# Galactooligosaccharide diet versus control diet: anionic metabolites in mouse colonic contents

C57BL/6 mice were fed a standard diet with or without 10% galactooligosaccharide (GOS) for three weeks, and their colonic contents were profiled by untargeted negative-mode UPLC-MS. GOS is a prebiotic that escapes digestion in the small intestine and is fermented by colonic bacteria, reshaping the microbial community.

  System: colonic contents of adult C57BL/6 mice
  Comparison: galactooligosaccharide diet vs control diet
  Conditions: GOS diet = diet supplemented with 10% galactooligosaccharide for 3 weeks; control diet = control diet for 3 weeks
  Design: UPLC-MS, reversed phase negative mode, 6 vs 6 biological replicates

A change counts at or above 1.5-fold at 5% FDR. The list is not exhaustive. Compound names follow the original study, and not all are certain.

Of 279 compounds compared, none was higher and 6 lower in “GOS diet” than in “control diet”.

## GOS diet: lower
  Hydroxyundecanedioic acid (tentative): 31-fold
  Sebacic acid: 9.6-fold
  Azelaic acid: 8.6-fold
  2-Hydroxysebacic acid: 8-fold
  Undecanedioic acid: 7.8-fold
  I-Urobilinogen: 5.6-fold

Most of the lower metabolites are medium-chain dicarboxylic acids (azelaic, sebacic, undecanedioic and hydroxylated forms), which arise from omega-oxidation of fatty acids or from the diet. Urobilinogen, produced when gut bacteria reduce bilirubin, is also lower, consistent with a shift in the microbial community.